Ccdc60, Coiled-coil domain-containing protein 60, Mus musculus

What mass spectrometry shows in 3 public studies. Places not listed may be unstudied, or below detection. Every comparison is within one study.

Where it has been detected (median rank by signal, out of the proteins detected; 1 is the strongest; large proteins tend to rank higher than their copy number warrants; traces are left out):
microglia; #2700 of 7800 (2 studies, 1200 to 4200)
round spermatids; #4200 of 7000 (1 study)

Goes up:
sorted male germ cells from mouse testis | round spermatids vs late diplotene spermatocytes | 4.1× (n=3)